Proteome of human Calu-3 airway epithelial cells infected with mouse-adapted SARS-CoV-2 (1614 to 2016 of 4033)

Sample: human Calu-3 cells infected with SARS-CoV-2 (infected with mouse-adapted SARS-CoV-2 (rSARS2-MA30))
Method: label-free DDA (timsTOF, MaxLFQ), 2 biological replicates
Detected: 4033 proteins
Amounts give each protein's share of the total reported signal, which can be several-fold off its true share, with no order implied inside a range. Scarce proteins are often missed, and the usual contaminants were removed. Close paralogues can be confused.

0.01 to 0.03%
ACOX1 – Peroxisomal acyl-coenzyme A oxidase 1 [Q15067]
ACSL5 – Long-chain-fatty-acid--CoA ligase 5 [Q9ULC5]
ADD1 – Alpha-adducin [P35611]
ADPRS – ADP-ribosylhydrolase ARH3 [Q9NX46]
AFDN – Afadin [P55196]
AGL – Glycogen debranching enzyme [P35573]
AK3 – GTP:AMP phosphotransferase AK3, mitochondrial [Q9UIJ7]
AKAP13 – A-kinase anchor protein 13 [Q12802]
ANKHD1 – Ankyrin repeat and KH domain-containing protein 1 [Q8IWZ3]
ANXA9 – Annexin A9 [O76027]
ARL8B – ADP-ribosylation factor-like protein 8B [Q9NVJ2]
ARPC5L – Actin-related protein 2/3 complex subunit 5-like protein [Q9BPX5]
ASH2L – Set1/Ash2 histone methyltransferase complex subunit ASH2 [Q9UBL3]
ATL2 – Atlastin-2 [Q8NHH9]
ATP2B1 – Plasma membrane calcium-transporting ATPase 1 [P20020]
BOP1 – Ribosome biogenesis protein BOP1 [Q14137]
CARS1 – Cysteine--tRNA ligase, cytoplasmic [P49589]
CD9 – CD9 antigen [P21926]
CDS2 – Phosphatidate cytidylyltransferase 2 [O95674]
CELF1 – CUGBP Elav-like family member 1 [Q92879]
CFAP20 – Cilia- and flagella-associated protein 20 [Q9Y6A4]
CHD2 – Chromodomain-helicase-DNA-binding protein 2 [O14647]
CHORDC1 – Cysteine and histidine-rich domain-containing protein 1 [Q9UHD1]
CKAP5 – Cytoskeleton-associated protein 5 [Q14008]
CLPTM1 – Putative lipid scramblase CLPTM1 [O96005]
CNOT7 – CCR4-NOT transcription complex subunit 7 [Q9UIV1]
COLGALT1 – Procollagen galactosyltransferase 1 [Q8NBJ5]
COMMD3 – COMM domain-containing protein 3 [Q9UBI1]
COPG2 – Coatomer subunit gamma-2 [Q9UBF2]
COPS2 – COP9 signalosome complex subunit 2 [P61201]
COPS3 – COP9 signalosome complex subunit 3 [Q9UNS2]
COQ9 – Ubiquinone biosynthesis protein COQ9, mitochondrial [O75208]
CPD – Carboxypeptidase D [O75976]
CPSF1 – Cleavage and polyadenylation specificity factor subunit 1 [Q10570]
CPT2 – Carnitine O-palmitoyltransferase 2, mitochondrial [P23786]
CRABP2 – Cellular retinoic acid-binding protein 2 [P29373]
CRK – Adapter molecule crk [P46108]
CSDE1 – Cold shock domain-containing protein E1 [O75534]
CSNK2A2 – Casein kinase II subunit alpha' [P19784]
CSTF1 – Cleavage stimulation factor subunit 1 [Q05048]
CTBP1 – C-terminal-binding protein 1 [Q13363]
CTBP2 – C-terminal-binding protein 2 [P56545]
CTSH – Pro-cathepsin H [P09668]
CUL3 – Cullin-3 [Q13618]
DCTD – Deoxycytidylate deaminase [P32321]
DCTN1 – Dynactin subunit 1 [Q14203]
DCTN4 – Dynactin subunit 4 [Q9UJW0]
DHRS7B – Dehydrogenase/reductase SDR family member 7B [Q6IAN0]
DHX36 – ATP-dependent DNA/RNA helicase DHX36 [Q9H2U1]
DMAC1 – Distal membrane-arm assembly complex protein 1 [Q96GE9]
DNAAF5 – Dynein axonemal assembly factor 5 [Q86Y56]
DNAJA2 – DnaJ homolog subfamily A member 2 [O60884]
DNAJC10 – DnaJ homolog subfamily C member 10 [Q8IXB1]
DNPEP – Aspartyl aminopeptidase [Q9ULA0]
DOLPP1 – Dolichyldiphosphatase 1 [Q86YN1]
DYNC1I2 – Cytoplasmic dynein 1 intermediate chain 2 [Q13409]
EBNA1BP2 – Probable rRNA-processing protein EBP2 [Q99848]
EGFR – Epidermal growth factor receptor [P00533]
EHD4 – EH domain-containing protein 4 [Q9H223]
EIF2B1 – Translation initiation factor eIF2B subunit alpha [Q14232]
EIF2B2 – Translation initiation factor eIF2B subunit beta [P49770]
EIF2B3 – Translation initiation factor eIF2B subunit gamma [Q9NR50]
EIF4B – Eukaryotic translation initiation factor 4B [P23588]
EMC3 – ER membrane protein complex subunit 3 [Q9P0I2]
EPB41L2 – Band 4.1-like protein 2 [O43491]
EPB41L5 – Band 4.1-like protein 5 [Q9HCM4]
EPHA2 – Ephrin type-A receptor 2 [P29317]
ERAP1 – Endoplasmic reticulum aminopeptidase 1 [Q9NZ08]
ERLEC1 – Endoplasmic reticulum lectin 1 [Q96DZ1]
ERMP1 – Endoplasmic reticulum metallopeptidase 1 [Q7Z2K6]
ERP44 – Endoplasmic reticulum resident protein 44 [Q9BS26]
F3 – Tissue factor [P13726]
FA2H – Fatty acid 2-hydroxylase [Q7L5A8]
FAF1 – FAS-associated factor 1 [Q9UNN5]
FAH – Fumarylacetoacetase [P16930]
FAHD2A – Oxaloacetate tautomerase FAHD2A, mitochondrial [Q96GK7]
FAM83H – Protein FAM83H [Q6ZRV2]
FAM98B – Protein FAM98B [Q52LJ0]
FBXO22 – F-box only protein 22 [Q8NEZ5]
FIP1L1 – Pre-mRNA 3'-end-processing factor FIP1 [Q6UN15]
FLOT2 – Flotillin-2 [Q14254]
FOXK1 – Forkhead box protein K1 [P85037]
GALK2 – N-acetylgalactosamine kinase [Q01415]
GBE1 – 1,4-alpha-glucan-branching enzyme [Q04446]
GLG1 – Golgi apparatus protein 1 [Q92896]
GLRX5 – Glutaredoxin-related protein 5, mitochondrial [Q86SX6]
GMPPB – Mannose-1-phosphate guanylyltransferase catalytic subunit beta [Q9Y5P6]
GNA11 – Guanine nucleotide-binding protein subunit alpha-11 [P29992]
GNS – N-acetylglucosamine-6-sulfatase [P15586]
GOLPH3 – Golgi phosphoprotein 3 [Q9H4A6]
GOLPH3L – Golgi phosphoprotein 3-like [Q9H4A5]
GRHPR – Glyoxylate reductase/hydroxypyruvate reductase [Q9UBQ7]
GRPEL1 – GrpE protein homolog 1, mitochondrial [Q9HAV7]
GRWD1 – Glutamate-rich WD repeat-containing protein 1 [Q9BQ67]
GSTK1 – Glutathione S-transferase kappa 1 [Q9Y2Q3]
HAGH – Hydroxyacylglutathione hydrolase, mitochondrial [Q16775]
HIBCH – 3-hydroxyisobutyryl-CoA hydrolase, mitochondrial [Q6NVY1]
HIGD1A – HIG1 domain family member 1A, mitochondrial [Q9Y241]
HMGB2 – High mobility group protein B2 [P26583]
HMGB3 – High mobility group protein B3 [O15347]
IDE – Insulin-degrading enzyme [P14735]
IDH3G – Isocitrate dehydrogenase [NAD] subunit gamma, mitochondrial [P51553]
ILK – Scaffold protein ILK [Q13418]
IRF2BP2 – Interferon regulatory factor 2-binding protein 2 [Q7Z5L9]
IRF3 – Interferon regulatory factor 3 [Q14653]
JPT1 – Jupiter microtubule associated homolog 1 [Q9UK76]
KBTBD2 – Kelch repeat and BTB domain-containing protein 2 [Q8IY47]
KGD4 – Alpha-ketoglutarate dehydrogenase component 4 [P82909]
KRAS – GTPase KRas [P01116]
KTN1 – Kinectin [Q86UP2]
LETM1 – Mitochondrial proton/calcium exchanger protein [O95202]
LMAN2L – VIP36-like protein [Q9H0V9]
LMF2 – Lipase maturation factor 2 [Q9BU23]
LPIN1 – Phosphatidate phosphatase LPIN1 [Q14693]
LRBA – Lipopolysaccharide-responsive and beige-like anchor protein [P50851]
LSM5 – U6 snRNA-associated Sm-like protein LSm5 [Q9Y4Y9]
LY75 – Lymphocyte antigen 75 [O60449]
MAGT1 – Dolichyl-diphosphooligosaccharide--protein glycosyltransferase subunit MAGT1 [Q9H0U3]
MAPK3 – Mitogen-activated protein kinase 3 [P27361]
MCM3 – DNA replication licensing factor MCM3 [P25205]
ME1 – NADP-dependent malic enzyme [P48163]
ME2 – NAD-dependent malic enzyme, mitochondrial [P23368]
MGLL – Monoglyceride lipase [Q99685]
MICOS13 – MICOS complex subunit MIC13 [Q5XKP0]
MIEN1 – Migration and invasion enhancer 1 [Q9BRT3]
MOSPD2 – Motile sperm domain-containing protein 2 [Q8NHP6]
MRPL39 – Large ribosomal subunit protein mL39 [Q9NYK5]
MRPL4 – Large ribosomal subunit protein uL4m [Q9BYD3]
MRPL44 – Large ribosomal subunit protein mL44 [Q9H9J2]
MRPL47 – Large ribosomal subunit protein uL29m [Q9HD33]
MRPL9 – Large ribosomal subunit protein bL9m [Q9BYD2]
MSH2 – DNA mismatch repair protein Msh2 [P43246]
MT-ATP6 – ATP synthase F(0) complex subunit a [P00846]
MTA1 – Metastasis-associated protein MTA1 [Q13330]
MTDH – Protein LYRIC [Q86UE4]
MTHFD2 – Bifunctional methylenetetrahydrofolate dehydrogenase/cyclohydrolase, mitochondrial [P13995]
MTMR1 – Phosphatidylinositol-3-phosphate phosphatase MTMR1 [Q13613]
MYBBP1A – Myb-binding protein 1A [Q9BQG0]
NAGK – N-acetyl-D-glucosamine kinase [Q9UJ70]
NAGLU – Alpha-N-acetylglucosaminidase [P54802]
NDRG3 – Protein NDRG3 [Q9UGV2]
NEK7 – Serine/threonine-protein kinase Nek7 [Q8TDX7]
NIFK – MKI67 FHA domain-interacting nucleolar phosphoprotein [Q9BYG3]
NMD3 – 60S ribosomal export protein NMD3 [Q96D46]
NOC2L – Nucleolar complex protein 2 homolog [Q9Y3T9]
NRBP1 – Nuclear receptor-binding protein [Q9UHY1]
NRDC – Nardilysin [O43847]
NSFL1C – NSFL1 cofactor p47 [Q9UNZ2]
NT5C2 – Cytosolic purine 5'-nucleotidase [P49902]
NUDCD1 – NudC domain-containing protein 1 [Q96RS6]
NUP160 – Nuclear pore complex protein Nup160 [Q12769]
NUP205 – Nuclear pore complex protein Nup205 [Q92621]
NUP62 – Nuclear pore glycoprotein p62 [P37198]
NUP98 – Nuclear pore complex protein Nup98-Nup96 [P52948]
ORMDL3 – ORM1-like protein 3 [Q8N138]
PAIP1 – Polyadenylate-binding protein-interacting protein 1 [Q9H074]
PAM16 – Mitochondrial import inner membrane translocase subunit TIM16 [Q9Y3D7]
PAPSS1 – Bifunctional 3'-phosphoadenosine 5'-phosphosulfate synthase 1 [O43252]
PC – Pyruvate carboxylase, mitochondrial [P11498]
PCK2 – Phosphoenolpyruvate carboxykinase [GTP], mitochondrial [Q16822]
PCSK9 – Proprotein convertase subtilisin/kexin type 9 [Q8NBP7]
PDCD5 – Programmed cell death protein 5 [O14737]
PDCL3 – Phosducin-like protein 3 [Q9H2J4]
PDK1 – [Pyruvate dehydrogenase (acetyl-transferring)] kinase isozyme 1, mitochondrial [Q15118]
PDLIM5 – PDZ and LIM domain protein 5 [Q96HC4]
PEA15 – Astrocytic phosphoprotein PEA-15 [Q15121]
PEG10 – Retrotransposon-derived protein PEG10 [Q86TG7]
PELP1 – Proline-, glutamic acid- and leucine-rich protein 1 [Q8IZL8]
PFAS – Phosphoribosylformylglycinamidine synthase [O15067]
PIK3AP1 – Phosphoinositide 3-kinase adapter protein 1 [Q6ZUJ8]
PIN1 – Peptidyl-prolyl cis-trans isomerase NIMA-interacting 1 [Q13526]
PITRM1 – Presequence protease, mitochondrial [Q5JRX3]
PLS3 – Plastin-3 [P13797]
PM20D2 – Xaa-Arg dipeptidase [Q8IYS1]
PML – Protein PML [P29590]
PMVK – Phosphomevalonate kinase [Q15126]
POLD1 – DNA polymerase delta catalytic subunit [P28340]
POLDIP3 – Polymerase delta-interacting protein 3 [Q9BY77]
POLR1A – DNA-directed RNA polymerase I subunit RPA1 [O95602]
POLR2E – DNA-directed RNA polymerases I, II, and III subunit RPABC1 [P19388]
POR – NADPH--cytochrome P450 reductase [P16435]
PPCS – Phosphopantothenate--cysteine ligase [Q9HAB8]
PPL – Periplakin [O60437]
PPME1 – Protein phosphatase methylesterase 1 [Q9Y570]
PPP2R5D – Serine/threonine-protein phosphatase 2A 56 kDa regulatory subunit delta isoform [Q14738]
PPP3CA – Protein phosphatase 3 catalytic subunit alpha [Q08209]
PRKAR2A – cAMP-dependent protein kinase type II-alpha regulatory subunit [P13861]
PRPF31 – U4/U6 small nuclear ribonucleoprotein Prp31 [Q8WWY3]
PRPF38B – Pre-mRNA-splicing factor 38B [Q5VTL8]
PRSS8 – Prostasin [Q16651]
PSMB10 – Proteasome subunit beta type-10 [P40306]
PSMF1 – Proteasome inhibitor PI31 subunit [Q92530]
PTRH2 – Peptidyl-tRNA hydrolase 2, mitochondrial [Q9Y3E5]
RAE1 – mRNA export factor RAE1 [P78406]
RANBP2 – E3 SUMO-protein ligase RanBP2 [P49792]
RBBP4 – Histone-binding protein RBBP4 [Q09028]
RBM42 – RNA-binding protein 42 [Q9BTD8]
RBM47 – RNA-binding protein 47 [A0AV96]
RDX – Radixin [P35241]
RELCH – RAB11-binding protein RELCH [Q9P260]
RHOC – Rho-related GTP-binding protein RhoC [P08134]
RIDA – 2-iminobutanoate/2-iminopropanoate deaminase [P52758]
RPA1 – Replication protein A 70 kDa DNA-binding subunit [P27694]
RPF2 – Ribosome production factor 2 homolog [Q9H7B2]
RPL7L1 – Ribosomal protein uL30-like [Q6DKI1]
RPS6KA3 – Ribosomal protein S6 kinase alpha-3 [P51812]
RTKN – Rhotekin [Q9BST9]
SACM1L – Phosphatidylinositol-3-phosphatase SAC1 [Q9NTJ5]
SCAF4 – SR-related and CTD-associated factor 4 [O95104]
SCAMP1 – Secretory carrier-associated membrane protein 1 [O15126]
SCAMP3 – Secretory carrier-associated membrane protein 3 [O14828]
SDF2L1 – Stromal cell-derived factor 2-like protein 1 [Q9HCN8]
SDHA – Succinate dehydrogenase [ubiquinone] flavoprotein subunit, mitochondrial [P31040]
SDHC – Succinate dehydrogenase cytochrome b560 subunit, mitochondrial [Q99643]
SEMA4B – Semaphorin-4B [Q9NPR2]
SEPHS1 – Selenide, water dikinase 1 [P49903]
SEPTIN8 – Septin-8 [Q92599]
SIGMAR1 – Sigma non-opioid intracellular receptor 1 [Q99720]
SLC35B2 – Adenosine 3'-phospho 5'-phosphosulfate transporter 1 [Q8TB61]
SLC35E1 – Solute carrier family 35 member E1 [Q96K37]
SLC44A2 – Choline transporter-like protein 2 [Q8IWA5]
SLC50A1 – Sugar transporter SWEET1 [Q9BRV3]
SLC7A5 – Large neutral amino acids transporter small subunit 1 [Q01650]
SMAD3 – Mothers against decapentaplegic homolog 3 [P84022]
SMARCA5 – SWI/SNF-related matrix-associated actin-dependent regulator of chromatin subfamily A member 5 [O60264]
SMARCC2 – SWI/SNF complex subunit SMARCC2 [Q8TAQ2]
SMC4 – Structural maintenance of chromosomes protein 4 [Q9NTJ3]
SPTLC2 – Serine palmitoyltransferase 2 [O15270]
SRI – Sorcin [P30626]
SRM – Spermidine synthase [P19623]
SRPRA – Signal recognition particle receptor subunit alpha [P08240]
STARD10 – START domain-containing protein 10 [Q9Y365]
STRN – Striatin [O43815]
STX5 – Syntaxin-5 [Q13190]
SUN1 – SUN domain-containing protein 1 [O94901]
SYMPK – Symplekin [Q92797]
SYNE2 – Nesprin-2 [Q8WXH0]
TBL2 – Transducin beta-like protein 2 [Q9Y4P3]
TFAM – Transcription factor A, mitochondrial [Q00059]
TFCP2 – Alpha-globin transcription factor CP2 [Q12800]
THOC2 – THO complex subunit 2 [Q8NI27]
THUMPD1 – THUMP domain-containing protein 1 [Q9NXG2]
TIGAR – Fructose-2,6-bisphosphatase TIGAR [Q9NQ88]
TINAGL1 – Tubulointerstitial nephritis antigen-like [Q9GZM7]
TMED5 – Transmembrane emp24 domain-containing protein 5 [Q9Y3A6]
TMTC3 – Protein O-mannosyl-transferase TMTC3 [Q6ZXV5]
TMX3 – Protein disulfide-isomerase TMX3 [Q96JJ7]
TRA2A – Transformer-2 protein homolog alpha [Q13595]
TSPAN3 – Tetraspanin-3 [O60637]
TVP23B – Golgi apparatus membrane protein TVP23 homolog B [Q9NYZ1]
UBE2M – NEDD8-conjugating enzyme Ubc12 [P61081]
UBE2Z – Ubiquitin-conjugating enzyme E2 Z [Q9H832]
UBLCP1 – Ubiquitin-like domain-containing CTD phosphatase 1 [Q8WVY7]
UBQLN2 – Ubiquilin-2 [Q9UHD9]
UROD – Uroporphyrinogen decarboxylase [P06132]
USP39 – Ubiquitin carboxyl-terminal hydrolase 39 [Q53GS9]
USP8 – Ubiquitin carboxyl-terminal hydrolase 8 [P40818]
VPS37B – Vacuolar protein sorting-associated protein 37B [Q9H9H4]
WDR43 – WD repeat-containing protein 43 [Q15061]
XPO5 – Exportin-5 [Q9HAV4]
YIF1A – Protein YIF1A [O95070]
YIPF5 – Protein YIPF5 [Q969M3]
ZNF207 – BUB3-interacting and GLEBS motif-containing protein ZNF207 [O43670]
ZW10 – Centromere/kinetochore protein zw10 homolog [O43264]

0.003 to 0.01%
ACP6 – Lysophosphatidic acid phosphatase type 6 [Q9NPH0]
ACTR1B – Beta-centractin [P42025]
ADAP1 – Arf-GAP with dual PH domain-containing protein 1 [O75689]
AGK – Acylglycerol kinase, mitochondrial [Q53H12]
AGRN – Agrin [O00468]
AHNAK2 – Protein AHNAK2 [Q8IVF2]
AHR – Aryl hydrocarbon receptor [P35869]
APOBEC3C – DNA dC->dU-editing enzyme APOBEC-3C [Q9NRW3]
APP – Amyloid-beta precursor protein [P05067]
ARFGAP1 – ADP-ribosylation factor GTPase-activating protein 1 [Q8N6T3]
ATAD3A – ATPase family AAA domain-containing protein 3A [Q9NVI7]
ATG3 – Ubiquitin-like-conjugating enzyme ATG3 [Q9NT62]
ATG4B – Cysteine protease ATG4B [Q9Y4P1]
BPNT2 – Golgi-resident adenosine 3',5'-bisphosphate 3'-phosphatase [Q9NX62]
CALM1 – Calmodulin-1 [P0DP23]
CARM1 – Histone-arginine methyltransferase CARM1 [Q86X55]
CCDC25 – Coiled-coil domain-containing protein 25 [Q86WR0]
CDC5L – Cell division cycle 5-like protein [Q99459]
CDC73 – Parafibromin [Q6P1J9]
CHLSN – Protein cholesin [Q9BRJ6]
CIAPIN1 – Anamorsin [Q6FI81]
CNP – 2',3'-cyclic-nucleotide 3'-phosphodiesterase [P09543]
COPS6 – COP9 signalosome complex subunit 6 [Q7L5N1]
CPOX – Oxygen-dependent coproporphyrinogen-III oxidase, mitochondrial [P36551]
CPSF7 – Cleavage and polyadenylation specificity factor subunit 7 [Q8N684]
CRYBG1 – Beta/gamma crystallin domain-containing protein 1 [Q9Y4K1]
CYFIP2 – Cytoplasmic FMR1-interacting protein 2 [Q96F07]
DDX54 – ATP-dependent RNA helicase DDX54 [Q8TDD1]
DHRS7 – Dehydrogenase/reductase SDR family member 7 [Q9Y394]
DHX38 – Pre-mRNA-splicing factor ATP-dependent RNA helicase PRP16 [Q92620]
DNPH1 – 5-hydroxymethyl-dUMP N-hydrolase [O43598]
DYNC1LI1 – Cytoplasmic dynein 1 light intermediate chain 1 [Q9Y6G9]
EDC4 – Enhancer of mRNA-decapping protein 4 [Q6P2E9]
EEFSEC – Selenocysteine-specific elongation factor [P57772]
ELMO3 – Engulfment and cell motility protein 3 [Q96BJ8]
ERAP2 – Endoplasmic reticulum aminopeptidase 2 [Q6P179]
ERG28 – Ergosterol biosynthetic protein 28 homolog [Q9UKR5]
ERGIC2 – Endoplasmic reticulum-Golgi intermediate compartment protein 2 [Q96RQ1]
ERLIN1 – Erlin-1 [O75477]
EXOC4 – Exocyst complex component 4 [Q96A65]
FANCI – Fanconi anemia group I protein [Q9NVI1]
FAR1 – Fatty acyl-CoA reductase 1 [Q8WVX9]
FNBP1L – Formin-binding protein 1-like [Q5T0N5]
FNDC3B – Fibronectin type III domain-containing protein 3B [Q53EP0]
FNTA – Protein farnesyltransferase/geranylgeranyltransferase type-1 subunit alpha [P49354]
FPGT – Fucose-1-phosphate guanylyltransferase [O14772]
GALM – Galactose mutarotase [Q96C23]
GCSH – Glycine cleavage system H protein, mitochondrial [P23434]
GET4 – Golgi to ER traffic protein 4 homolog [Q7L5D6]
GGA1 – ADP-ribosylation factor-binding protein GGA1 [Q9UJY5]
GLS – Glutaminase kidney isoform, mitochondrial [O94925]
GNG12 – Guanine nucleotide-binding protein G(I)/G(S)/G(O) subunit gamma-12 [Q9UBI6]
GNL3 – Guanine nucleotide-binding protein-like 3 [Q9BVP2]
GPKOW – G-patch domain and KOW motifs-containing protein [Q92917]
GRSF1 – G-rich sequence factor 1 [Q12849]
GTF2F1 – General transcription factor IIF subunit 1 [P35269]
GTF2I – General transcription factor II-I [P78347]
HEBP2 – Heme-binding protein 2 [Q9Y5Z4]
HGS – Hepatocyte growth factor-regulated tyrosine kinase substrate [O14964]
HPDL – 4-hydroxyphenylpyruvate dioxygenase-like protein [Q96IR7]
HSPG2 – Basement membrane-specific heparan sulfate proteoglycan core protein [P98160]
L2HGDH – L-2-hydroxyglutarate dehydrogenase, mitochondrial [Q9H9P8]
LAMA5 – Laminin subunit alpha-5 [O15230]
LAMC1 – Laminin subunit gamma-1 [P11047]
LEMD3 – Inner nuclear membrane protein Man1 [Q9Y2U8]
LGMN – Legumain [Q99538]
LNPK – Endoplasmic reticulum junction formation protein lunapark [Q9C0E8]
LPCAT3 – Lysophospholipid acyltransferase 5 [Q6P1A2]
LUC7L2 – Putative RNA-binding protein Luc7-like 2 [Q9Y383]
MAN2B1 – Lysosomal alpha-mannosidase [O00754]
MMS19 – MMS19 nucleotide excision repair protein homolog [Q96T76]
MOB1A – MOB kinase activator 1A [Q9H8S9]
MRPL1 – Large ribosomal subunit protein uL1m [Q9BYD6]
MRPL11 – Large ribosomal subunit protein uL11m [Q9Y3B7]
MRPL24 – Large ribosomal subunit protein uL24m [Q96A35]
MRPL28 – Large ribosomal subunit protein bL28m [Q13084]
MRPL46 – Large ribosomal subunit protein mL46 [Q9H2W6]
MTA2 – Metastasis-associated protein MTA2 [O94776]
MTA3 – Metastasis-associated protein MTA3 [Q9BTC8]
MYO5B – Unconventional myosin-Vb [Q9ULV0]
NDRG2 – Protein NDRG2 [Q9UN36]
NDUFA5 – NADH dehydrogenase [ubiquinone] 1 alpha subcomplex subunit 5 [Q16718]
NDUFA8 – NADH dehydrogenase [ubiquinone] 1 alpha subcomplex subunit 8 [P51970]
NPM3 – Nucleoplasmin-3 [O75607]
NUDCD3 – NudC domain-containing protein 3 [Q8IVD9]
NUP133 – Nuclear pore complex protein Nup133 [Q8WUM0]
OSGEP – tRNA N6-adenosine threonylcarbamoyltransferase [Q9NPF4]
P4HA1 – Prolyl 4-hydroxylase subunit alpha-1 [P13674]
PAPOLA – Poly(A) polymerase alpha [P51003]
PBK – Lymphokine-activated killer T-cell-originated protein kinase [Q96KB5]
PFKM – ATP-dependent 6-phosphofructokinase, muscle type [P08237]
PIGK – GPI-anchor transamidase [Q92643]
PIN4 – Peptidyl-prolyl cis-trans isomerase NIMA-interacting 4 [Q9Y237]
PIP4K2C – Phosphatidylinositol 5-phosphate 4-kinase type-2 gamma [Q8TBX8]
PNKP – Bifunctional polynucleotide phosphatase/kinase [Q96T60]
POGLUT3 – Protein O-glucosyltransferase 3 [Q7Z4H8]
POLR2B – DNA-directed RNA polymerase II subunit RPB2 [P30876]
PSPH – Phosphoserine phosphatase [P78330]
PTPN1 – Tyrosine-protein phosphatase non-receptor type 1 [P18031]
PTPN9 – Tyrosine-protein phosphatase non-receptor type 9 [P43378]
PTRHD1 – Putative peptidyl-tRNA hydrolase PTRHD1 [Q6GMV3]
PUM1 – Pumilio homolog 1 [Q14671]
PUM3 – Pumilio homolog 3 [Q15397]
PYCR3 – Pyrroline-5-carboxylate reductase 3 [Q53H96]
RAB18 – Ras-related protein Rab-18 [Q9NP72]
RBM8A – RNA-binding protein 8A [Q9Y5S9]
RBMS2 – RNA-binding motif, single-stranded-interacting protein 2 [Q15434]
RETREG3 – Reticulophagy regulator 3 [Q86VR2]
RNASET2 – Ribonuclease T2 [O00584]
RNF213 – E3 ubiquitin-protein ligase RNF213 [Q63HN8]
RPIA – Ribose-5-phosphate isomerase [P49247]
RPS28 – Small ribosomal subunit protein eS28 [P62857]
S – Spike glycoprotein [P0DTC2] from Severe acute respiratory syndrome coronavirus 2
SCO1 – Protein SCO1 homolog, mitochondrial [O75880]
SDHB – Succinate dehydrogenase [ubiquinone] iron-sulfur subunit, mitochondrial [P21912]
SEC24B – Protein transport protein Sec24B [O95487]
SEC61G – Protein transport protein Sec61 subunit gamma [P60059]
SELENOF – Selenoprotein F [O60613]
SIN3A – Paired amphipathic helix protein Sin3a [Q96ST3]
SMC3 – Structural maintenance of chromosomes protein 3 [Q9UQE7]
SRRT – Serrate RNA effector molecule homolog [Q9BXP5]
SUPT5H – Transcription elongation factor SPT5 [O00267]
TBCA – Tubulin-specific chaperone A [O75347]
TBL3 – Transducin beta-like protein 3 [Q12788]
TES – Testin [Q9UGI8]
TM9SF2 – Transmembrane 9 superfamily member 2 [Q99805]
TOLLIP – Toll-interacting protein [Q9H0E2]
TPD52L1 – Tumor protein D53 [Q16890]
TRIM16 – Tripartite motif-containing protein 16 [O95361]
TRMT10C – tRNA methyltransferase 10 homolog C [Q7L0Y3]
TTYH3 – Protein tweety homolog 3 [Q9C0H2]
UBASH3B – Ubiquitin-associated and SH3 domain-containing protein B [Q8TF42]
UFL1 – E3 UFM1-protein ligase 1 [O94874]
UFSP2 – Ufm1-specific protease 2 [Q9NUQ7]
UNC13D – Protein unc-13 homolog D [Q70J99]
VILL – Villin-like protein [O15195]
VPS36 – Vacuolar protein-sorting-associated protein 36 [Q86VN1]
WDR36 – WD repeat-containing protein 36 [Q8NI36]
ZDHHC21 – Palmitoyltransferase ZDHHC21 [Q8IVQ6]